# Escherichia coli pdxK – Pyridoxine/pyridoxal/pyridoxamine kinase

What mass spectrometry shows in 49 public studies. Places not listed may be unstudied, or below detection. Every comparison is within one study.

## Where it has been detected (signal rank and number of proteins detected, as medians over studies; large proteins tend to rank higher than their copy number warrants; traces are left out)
- cultured cells (Escherichia coli with Eggerthella lenta) | #730 of 1300 (1 study)
- cultured cells (Escherichia coli with Escherichia virus T7) | #1100 of 2700 (1 study)
- cultured cells | #990 of 1900 (44 studies, middle half 700 to 1200)
- biofilm | #1100 of 2400 (1 study)
- cultured cells (Escherichia coli with Escherichia phage hildybeyeler) | #1400 of 2400 (1 study)

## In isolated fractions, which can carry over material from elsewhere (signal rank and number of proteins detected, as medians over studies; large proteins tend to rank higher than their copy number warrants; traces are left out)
- cultured cells, insoluble fraction | #640 of 2200 (1 study)

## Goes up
- Escherichia coli clinical strain MS14387 cells | human serum vs RPMI medium, 2 h | 2.2-fold (n=6)

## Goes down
- Escherichia coli clinical strain B36 cells | human serum vs RPMI medium, 2 h | 1.9-fold (n=6)
- Escherichia coli clinical strain MS14384 cells | human serum vs RPMI medium, 2 h | 2.4-fold (n=6)
- Escherichia coli K-12 MG1655 cultures | 5x rnpA49 amplification vs rnpA49 parent, both at 30 C | 1.4-fold (n=2)
- Escherichia coli K-12 MG1655 cultures | 5x rnpA49 amplification vs rnpA49 parent, both at 40 C | 1.6-fold (n=2)

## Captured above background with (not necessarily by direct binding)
- photoaffinity probe streptavidin pull-downs from Escherichia coli K-12 lysate | phosphohistidine analog probe pull-down vs methyl control probe pull-down | 6.2-fold (n=3)